Title: Sus scrofa Glucosamine-6-phosphate isomerase (GNPDA1)

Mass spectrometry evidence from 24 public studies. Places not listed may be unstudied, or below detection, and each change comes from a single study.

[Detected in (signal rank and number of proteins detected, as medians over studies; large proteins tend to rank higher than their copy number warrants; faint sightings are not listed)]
  lung  #670 of 2800 (2 studies, 380 to 950)
  lung  #880 of 4200 (2 studies, 790 to 960)
  kidney  #840 of 3300 (1 study)
  pituitary gland  #1300 of 6400 (1 study)
  left atrium  #1300 of 5200 (1 study)
  right atrium  #1300 of 5200 (1 study)
  airway leukocytes  #940 of 2400 (1 study)
  pancreas  #1600 of 6500 (2 studies, 1400 to 1800)
  left ventricle  #1400 of 5000 (1 study)
  IPEC-J2 cells  #920 of 2000 (1 study)
  peripheral blood mononuclear cells  #1100 of 2800 (1 study)
  fermented sausage (Sus scrofa with Lactococcus lactis)  #920 of 1900 (1 study)
  cerebral cortex  #1400 of 4600 (1 study)
  heart  #1000 of 2400 (1 study)
  lung lower lobe  #1200 of 3200 (1 study)
  heart left ventricle  #1300 of 3500 (1 study)
  right ventricle  #1600 of 5000 (1 study)
  caudate nucleus  #1600 of 5100 (1 study)
  lung upper lobe  #1300 of 2900 (1 study)
  stomach pylorus  #1300 of 3000 (1 study)
  liver  #1800 of 5600 (1 study)
  IPEC-J2 cells (Sus scrofa with Salmonella enterica)  #1100 of 2100 (1 study)
  sperm  #1000 of 1500 (2 studies, 830 to 1200)
  skeletal muscle  #1500 of 3000 (1 study)
  jejunum  #1600 of 3500 (1 study)
  endometrium  #2100 of 5100 (1 study)
  longissimus dorsi muscle  #2100 of 5100 (1 study)
  ileum  #1800 of 3300 (1 study)
  distal colon  #2000 of 3200 (1 study)
  proximal colon  #2100 of 3500 (1 study)
  duodenum  #2300 of 3500 (1 study)
  pancreatic ductal organoids  #4100 of 8300 (1 study)